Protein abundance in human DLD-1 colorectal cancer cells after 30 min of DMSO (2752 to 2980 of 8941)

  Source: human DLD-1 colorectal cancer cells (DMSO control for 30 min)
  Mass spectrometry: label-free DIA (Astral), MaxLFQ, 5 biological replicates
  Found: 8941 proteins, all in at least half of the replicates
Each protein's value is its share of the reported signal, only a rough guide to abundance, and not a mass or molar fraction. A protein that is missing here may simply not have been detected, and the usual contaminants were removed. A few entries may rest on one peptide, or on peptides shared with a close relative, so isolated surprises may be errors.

2752. MYO5B – Unconventional myosin-Vb — 36 ppm
2753. ITGA6 – Integrin alpha-6 — 36 ppm
2754. NEDD8 – Ubiquitin-like protein NEDD8 — 36 ppm
2755. NR2F2 – COUP transcription factor 2 — 36 ppm
2756. MIA2 – Melanoma inhibitory activity protein 2 — 36 ppm
2757. EDC3 – Enhancer of mRNA-decapping protein 3 — 36 ppm
2758. UNC45A – Protein unc-45 homolog A — 36 ppm
2759. EIF1AD – Probable RNA-binding protein EIF1AD — 36 ppm
2760. NIT1 – Deaminated glutathione amidase — 36 ppm
2761. FAR1 – Fatty acyl-CoA reductase 1 — 36 ppm
2762. PDHX – Pyruvate dehydrogenase protein X component, mitochondrial — 36 ppm
2763. MMAB – Corrinoid adenosyltransferase MMAB — 36 ppm
2764. ELOF1 – Transcription elongation factor 1 homolog — 36 ppm
2765. CST3 – Cystatin-C — 36 ppm
2766. SPOUT1 – 28S rRNA (uridine-N(3))-methyltransferase — 36 ppm
2767. RAB5B – Ras-related protein Rab-5B — 36 ppm
2768. DNAJB6 – DnaJ homolog subfamily B member 6 — 36 ppm
2769. MPZL1 – Myelin protein zero-like protein 1 — 36 ppm
2770. RIC8A – Chaperone Ric-8A — 36 ppm
2771. SETD7 – Histone-lysine N-methyltransferase SETD7 — 36 ppm
2772. RAB17 – Ras-related protein Rab-17 — 36 ppm
2773. PPP2R5C – Serine/threonine-protein phosphatase 2A 56 kDa regulatory subunit gamma isoform — 36 ppm
2774. EXOSC5 – Exosome complex component RRP46 — 36 ppm
2775. CDC27 – Cell division cycle protein 27 homolog — 36 ppm
2776. ABCF3 – ATP-binding cassette sub-family F member 3 — 36 ppm
2777. BAP1 – Ubiquitin carboxyl-terminal hydrolase BAP1 — 36 ppm
2778. PRRC2A – Protein PRRC2A — 36 ppm
2779. RABEP2 – Rab GTPase-binding effector protein 2 — 36 ppm
2780. RNF20 – E3 ubiquitin-protein ligase BRE1A — 36 ppm
2781. NNMT – Nicotinamide N-methyltransferase — 36 ppm
2782. CRYZL1 – Quinone oxidoreductase-like protein 1 — 36 ppm
2783. MRPL58 – Large ribosomal subunit protein mL62 — 36 ppm
2784. FN3K – Fructosamine-3-kinase — 36 ppm
2785. AKAP8L – A-kinase anchor protein 8-like — 36 ppm
2786. PITHD1 – PITH domain-containing protein 1 — 36 ppm
2787. FMR1 – Fragile X messenger ribonucleoprotein 1 — 36 ppm
2788. PRKAB1 – 5'-AMP-activated protein kinase subunit beta-1 — 36 ppm
2789. CMAS – N-acylneuraminate cytidylyltransferase — 36 ppm
2790. RUFY1 – RUN and FYVE domain-containing protein 1 — 36 ppm
2791. PPP4R3A – Serine/threonine-protein phosphatase 4 regulatory subunit 3A — 36 ppm
2792. SNRNP27 – U4/U6.U5 small nuclear ribonucleoprotein 27 kDa protein — 36 ppm
2793. MRPS18A – Large ribosomal subunit protein mL66 — 35 ppm
2794. DHX16 – Pre-mRNA-splicing factor ATP-dependent RNA helicase DHX16 — 35 ppm
2795. MRPL45 – Large ribosomal subunit protein mL45 — 35 ppm
2796. FUCA2 – Plasma alpha-L-fucosidase — 35 ppm
2797. TTC17 – Tetratricopeptide repeat protein 17 — 35 ppm
2798. NCSTN – Nicastrin — 35 ppm
2799. MRPS25 – Small ribosomal subunit protein mS25 — 35 ppm
2800. YIPF3 – Protein YIPF3 — 35 ppm
2801. UBR7 – Putative E3 ubiquitin-protein ligase UBR7 — 35 ppm
2802. GTPBP6 – Putative GTP-binding protein 6 — 35 ppm
2803. TMEM41A – Transmembrane protein 41A — 35 ppm
2804. PYCR3 – Pyrroline-5-carboxylate reductase 3 — 35 ppm
2805. LAMB1 – Laminin subunit beta-1 — 35 ppm
2806. SMARCC2 – SWI/SNF complex subunit SMARCC2 — 35 ppm
2807. DSC2 – Desmocollin-2 — 35 ppm
2808. RNF114 – E3 ubiquitin-protein ligase RNF114 — 35 ppm
2809. TM9SF1 – Transmembrane 9 superfamily member 1 — 35 ppm
2810. SRXN1 – Sulfiredoxin-1 — 35 ppm
2811. CAP2 – Adenylyl cyclase-associated protein 2 — 35 ppm
2812. NELFE – Negative elongation factor E — 35 ppm
2813. PPP6R1 – Serine/threonine-protein phosphatase 6 regulatory subunit 1 — 35 ppm
2814. TRIM16 – Tripartite motif-containing protein 16 — 35 ppm
2815. MRPS2 – Small ribosomal subunit protein uS2m — 35 ppm
2816. SCD5 – Stearoyl-CoA desaturase 5 — 35 ppm
2817. CTPS2 – CTP synthase 2 — 35 ppm
2818. GOLGA3 – Golgin subfamily A member 3 — 35 ppm
2819. MRPS26 – Small ribosomal subunit protein mS26 — 35 ppm
2820. RNF213 – E3 ubiquitin-protein ligase RNF213 — 35 ppm
2821. VPS45 – Vacuolar protein sorting-associated protein 45 — 35 ppm
2822. TAF10 – Transcription initiation factor TFIID subunit 10 — 35 ppm
2823. LPCAT1 – Lysophosphatidylcholine acyltransferase 1 — 35 ppm
2824. MDN1 – Midasin — 35 ppm
2825. WBP2 – WW domain-binding protein 2 — 35 ppm
2826. EXOSC1 – Exosome complex component CSL4 — 35 ppm
2827. MARK2 – Serine/threonine-protein kinase MARK2 — 35 ppm
2828. POP1 – Ribonucleases P/MRP protein subunit POP1 — 35 ppm
2829. PON2 – Serum paraoxonase/arylesterase 2 — 35 ppm
2830. EED – Polycomb protein EED — 35 ppm
2831. NDUFA7 – NADH dehydrogenase [ubiquinone] 1 alpha subcomplex subunit 7 — 35 ppm
2832. MRPL47 – Large ribosomal subunit protein uL29m — 35 ppm
2833. CHAMP1 – Chromosome alignment-maintaining phosphoprotein 1 — 35 ppm
2834. NT5C – 5'(3')-deoxyribonucleotidase, cytosolic type — 35 ppm
2835. TSG101 – Tumor susceptibility gene 101 protein — 35 ppm
2836. PHF2 – Lysine-specific demethylase PHF2 — 35 ppm
2837. VMP1 – Vacuole membrane protein 1 — 35 ppm
2838. DENND10 – DENN domain-containing protein 10 — 35 ppm
2839. ERGIC3 – Endoplasmic reticulum-Golgi intermediate compartment protein 3 — 34 ppm
2840. MT-CO3 – Cytochrome c oxidase subunit 3 — 34 ppm
2841. RPS6KB1 – Ribosomal protein S6 kinase beta-1 — 34 ppm
2842. DCXR – L-xylulose reductase — 34 ppm
2843. SLBP – Histone RNA hairpin-binding protein — 34 ppm
2844. DCTN6 – Dynactin subunit 6 — 34 ppm
2845. PHF6 – PHD finger protein 6 — 34 ppm
2846. DIDO1 – Death-inducer obliterator 1 — 34 ppm
2847. RBM12B – RNA-binding protein 12B — 34 ppm
2848. ZNF638 – Zinc finger protein 638 — 34 ppm
2849. TAGLN – Transgelin — 34 ppm
2850. HLA-B – HLA class I histocompatibility antigen, B alpha chain — 34 ppm
2851. OSBPL3 – Oxysterol-binding protein-related protein 3 — 34 ppm
2852. ERCC2 – General transcription and DNA repair factor IIH helicase subunit XPD — 34 ppm
2853. RPS19BP1 – Active regulator of SIRT1 — 34 ppm
2854. SEC11C – Signal peptidase complex catalytic subunit SEC11C — 34 ppm
2855. REPS1 – RalBP1-associated Eps domain-containing protein 1 — 34 ppm
2856. POP7 – Ribonuclease P protein subunit p20 — 34 ppm
2857. EIF2D – Eukaryotic translation initiation factor 2D — 34 ppm
2858. TMEM192 – Transmembrane protein 192 — 34 ppm
2859. HTRA2 – Serine protease HTRA2, mitochondrial — 34 ppm
2860. ARRB1 – Beta-arrestin-1 — 34 ppm
2861. NDUFB3 – NADH dehydrogenase [ubiquinone] 1 beta subcomplex subunit 3 — 34 ppm
2862. ARG2 – Arginase-2, mitochondrial — 34 ppm
2863. NSRP1 – Nuclear speckle splicing regulatory protein 1 — 34 ppm
2864. WDR55 – WD repeat-containing protein 55 — 34 ppm
2865. SLC44A2 – Choline transporter-like protein 2 — 34 ppm
2866. CTNNBIP1 – Beta-catenin-interacting protein 1 — 34 ppm
2867. TIMM17A – Mitochondrial import inner membrane translocase subunit Tim17-A — 34 ppm
2868. GBF1 – Golgi-specific brefeldin A-resistance guanine nucleotide exchange factor 1 — 34 ppm
2869. RELCH – RAB11-binding protein RELCH — 34 ppm
2870. CAMK2D – Calcium/calmodulin-dependent protein kinase type II subunit delta — 34 ppm
2871. MAPKAPK2 – MAP kinase-activated protein kinase 2 — 34 ppm
2872. ARHGEF7 – Rho guanine nucleotide exchange factor 7 — 34 ppm
2873. CNOT7 – CCR4-NOT transcription complex subunit 7 — 34 ppm
2874. CTH – Cystathionine gamma-lyase — 34 ppm
2875. LANCL2 – LanC-like protein 2 — 34 ppm
2876. IMP3 – U3 small nucleolar ribonucleoprotein protein IMP3 — 34 ppm
2877. PCM1 – Pericentriolar material 1 protein — 34 ppm
2878. CHID1 – Chitinase domain-containing protein 1 — 34 ppm
2879. LGALSL – Galectin-related protein — 34 ppm
2880. SLC1A4 – Neutral amino acid transporter A — 34 ppm
2881. SNF8 – Vacuolar-sorting protein SNF8 — 34 ppm
2882. GMPR2 – GMP reductase 2 — 34 ppm
2883. SNAP29 – Synaptosomal-associated protein 29 — 34 ppm
2884. PROSER2 – Proline and serine-rich protein 2 — 34 ppm
2885. VPS25 – Vacuolar protein-sorting-associated protein 25 — 34 ppm
2886. EPHA2 – Ephrin type-A receptor 2 — 34 ppm
2887. METTL14 – N(6)-adenosine-methyltransferase non-catalytic subunit METTL14 — 34 ppm
2888. RBM26 – RNA-binding protein 26 — 34 ppm
2889. SRA1 – Steroid receptor RNA activator 1 — 34 ppm
2890. ENAH – Protein enabled homolog — 34 ppm
2891. LARP4B – La-related protein 4B — 34 ppm
2892. MNAT1 – CDK-activating kinase assembly factor MAT1 — 33 ppm
2893. DHX29 – ATP-dependent RNA helicase DHX29 — 33 ppm
2894. DCAKD – Dephospho-CoA kinase domain-containing protein — 33 ppm
2895. ADAM10 – Disintegrin and metalloproteinase domain-containing protein 10 — 33 ppm
2896. TRMT1 – tRNA (guanine(26)-N(2))-dimethyltransferase — 33 ppm
2897. SDAD1 – Protein SDA1 homolog — 33 ppm
2898. STK38 – Serine/threonine-protein kinase 38 — 33 ppm
2899. GSK3B – Glycogen synthase kinase-3 beta — 33 ppm
2900. PRORP – Mitochondrial ribonuclease P catalytic subunit — 33 ppm
2901. MRPS15 – Small ribosomal subunit protein uS15m — 33 ppm
2902. TRMT11 – tRNA (guanine(10)-N(2))-methyltransferase TRMT11 — 33 ppm
2903. THOC1 – THO complex subunit 1 — 33 ppm
2904. CCS – Copper chaperone for superoxide dismutase — 33 ppm
2905. SDHAF4 – Succinate dehydrogenase assembly factor 4, mitochondrial — 33 ppm
2906. TRIP12 – E3 ubiquitin-protein ligase TRIP12 — 33 ppm
2907. TAX1BP1 – Tax1-binding protein 1 — 33 ppm
2908. PCCA – Propionyl-CoA carboxylase alpha chain, mitochondrial — 33 ppm
2909. MPDU1 – Mannose-P-dolichol utilization defect 1 protein — 33 ppm
2910. SAP30BP – SAP30-binding protein — 33 ppm
2911. CARS2 – Probable cysteine--tRNA ligase, mitochondrial — 33 ppm
2912. NELFB – Negative elongation factor B — 33 ppm
2913. SDCBP – Syntenin-1 — 33 ppm
2914. PRIM1 – DNA primase small subunit — 33 ppm
2915. HNRNPCL1/HNRNPCL3/HNRNPCL4 – Heterogeneous nuclear ribonucleoprotein C-like 1 — 33 ppm
2916. NAA16 – N-alpha-acetyltransferase 16, NatA auxiliary subunit — 33 ppm
2917. ARHGAP35 – Rho GTPase-activating protein 35 — 33 ppm
2918. TBCD – Tubulin-specific chaperone D — 33 ppm
2919. GTF2E1 – General transcription factor IIE subunit 1 — 33 ppm
2920. ASL – Argininosuccinate lyase — 33 ppm
2921. PANK4 – 4'-phosphopantetheine phosphatase — 33 ppm
2922. SPATA20 – Spermatogenesis-associated protein 20 — 33 ppm
2923. CCDC86 – Coiled-coil domain-containing protein 86 — 33 ppm
2924. DCTN4 – Dynactin subunit 4 — 33 ppm
2925. UFSP2 – Ufm1-specific protease 2 — 33 ppm
2926. MRRF – Ribosome-recycling factor, mitochondrial — 33 ppm
2927. TMTC3 – Protein O-mannosyl-transferase TMTC3 — 33 ppm
2928. RPUSD2 – Pseudouridylate synthase RPUSD2 — 33 ppm
2929. PPP4R1 – Serine/threonine-protein phosphatase 4 regulatory subunit 1 — 33 ppm
2930. MRPS10 – Small ribosomal subunit protein uS10m — 33 ppm
2931. SPG7 – Mitochondrial inner membrane m-AAA protease component paraplegin — 33 ppm
2932. POLR2J – DNA-directed RNA polymerase II subunit RPB11-a — 33 ppm
2933. TIMELESS – Protein timeless homolog — 33 ppm
2934. NT5E – 5'-nucleotidase — 33 ppm
2935. TXLNG – Gamma-taxilin — 33 ppm
2936. FAHD1 – Oxaloacetate tautomerase FAHD1, mitochondrial — 33 ppm
2937. NKRF – NF-kappa-B-repressing factor — 33 ppm
2938. ROCK1 – Rho-associated protein kinase 1 — 33 ppm
2939. NEDD4 – E3 ubiquitin-protein ligase NEDD4 — 33 ppm
2940. UTP11 – Probable U3 small nucleolar RNA-associated protein 11 — 33 ppm
2941. CCDC12 – Coiled-coil domain-containing protein 12 — 33 ppm
2942. GINS4 – DNA replication complex GINS protein SLD5 — 33 ppm
2943. PDF – Peptide deformylase, mitochondrial — 32 ppm
2944. GPN1 – GPN-loop GTPase 1 — 32 ppm
2945. RANGRF – Ran guanine nucleotide release factor — 32 ppm
2946. GTF3C4 – General transcription factor 3C polypeptide 4 — 32 ppm
2947. NFS1 – Cysteine desulfurase — 32 ppm
2948. NUP85 – Nuclear pore complex protein Nup85 — 32 ppm
2949. COMMD8 – COMM domain-containing protein 8 — 32 ppm
2950. NOSIP – Nitric oxide synthase-interacting protein — 32 ppm
2951. ALDH6A1 – Methylmalonate-semialdehyde/malonate-semialdehyde dehydrogenase [acylating], mitochondrial — 32 ppm
2952. REEP4 – Receptor expression-enhancing protein 4 — 32 ppm
2953. LIG3 – DNA ligase 3 — 32 ppm
2954. CPSF1 – Cleavage and polyadenylation specificity factor subunit 1 — 32 ppm
2955. ZC3H4 – Zinc finger CCCH domain-containing protein 4 — 32 ppm
2956. COPS7B – COP9 signalosome complex subunit 7b — 32 ppm
2957. UNC93B1 – Protein unc-93 homolog B1 — 32 ppm
2958. PAF1 – RNA polymerase II-associated factor 1 homolog — 32 ppm
2959. DCAF7 – DDB1- and CUL4-associated factor 7 — 32 ppm
2960. RETREG3 – Reticulophagy regulator 3 — 32 ppm
2961. UAP1 – UDP-N-acetylhexosamine pyrophosphorylase — 32 ppm
2962. RARS2 – Probable arginine--tRNA ligase, mitochondrial — 32 ppm
2963. GINS2 – DNA replication complex GINS protein PSF2 — 32 ppm
2964. GEMIN4 – Gem-associated protein 4 — 32 ppm
2965. THOC6 – THO complex subunit 6 — 32 ppm
2966. YIPF4 – Protein YIPF4 — 32 ppm
2967. WASHC4 – WASH complex subunit 4 — 32 ppm
2968. SQLE – Squalene monooxygenase — 32 ppm
2969. PRPF38A – Pre-mRNA-splicing factor 38A — 32 ppm
2970. NRDC – Nardilysin — 32 ppm
2971. PEX19 – Peroxisomal biogenesis factor 19 — 32 ppm
2972. BAG5 – BAG family molecular chaperone regulator 5 — 32 ppm
2973. ANKFY1 – Rabankyrin-5 — 32 ppm
2974. PIR – Pirin — 32 ppm
2975. BRD4 – Bromodomain-containing protein 4 — 32 ppm
2976. ERI1 – 3'-5' exoribonuclease 1 — 32 ppm
2977. MRPL38 – Large ribosomal subunit protein mL38 — 32 ppm
2978. WRNIP1 – ATPase WRNIP1 — 32 ppm
2979. PWP1 – Periodic tryptophan protein 1 homolog — 32 ppm
2980. AKAP8 – A-kinase anchor protein 8 — 32 ppm